== Chlamydomonas reinhardtii P53498 – Actin ==

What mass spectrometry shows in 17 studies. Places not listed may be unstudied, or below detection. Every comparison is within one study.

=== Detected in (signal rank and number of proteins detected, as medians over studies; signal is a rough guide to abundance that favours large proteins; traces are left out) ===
* cultured cells | no. 120 of 2400 (12 studies, middle half 64 to 190)

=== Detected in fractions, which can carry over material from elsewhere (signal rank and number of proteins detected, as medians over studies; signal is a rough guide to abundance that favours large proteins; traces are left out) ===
* cilia | no. 44 of 1100 (1 study)
* cultured cells, thylakoids | no. 120 of 2200 (1 study)
* cultured cells, cilia | no. 74 of 820 (1 study)
* cultured cells, membranes | no. 140 of 1800 (1 study)
* flagella, membrane and matrix | no. 110 of 560 (1 study)